**RPS8 (Small ribosomal subunit protein eS8) in Zea mays [Q08069]**

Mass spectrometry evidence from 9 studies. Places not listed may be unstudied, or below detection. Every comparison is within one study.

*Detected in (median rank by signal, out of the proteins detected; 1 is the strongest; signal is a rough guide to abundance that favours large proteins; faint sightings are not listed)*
• root — no. 92 of 1600 (2 studies, 56 to 130)
• root (Zea mays with Herbaspirillum seropedicae) — no. 120 of 1000 (1 study)
• leaf (Zea mays with Bipolaris maydis) — no. 250 of 680 (1 study)
• leaf — no. 500 of 1200 (1 study)
• embryo — no. 620 of 1700 (1 study)
• callus — no. 700 of 1100 (1 study)

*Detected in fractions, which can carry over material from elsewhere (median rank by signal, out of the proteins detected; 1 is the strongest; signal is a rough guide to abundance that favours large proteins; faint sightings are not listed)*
• root, soluble fraction — no. 27 of 1100 (1 study)
• leaf, depleted of abundant proteins — no. 120 of 2100 (1 study)
• root apoplast, apoplastic fluid — no. 240 of 1200 (1 study)

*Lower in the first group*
• callus induced from immature embryo (one month) vs immature embryo — callus induced in culture from immature zygotic embryos of maize Tuxpeño VS-535 vs immature zygotic embryos of maize Tuxpeño VS-535 — quantified only in Immature embryo (n=3)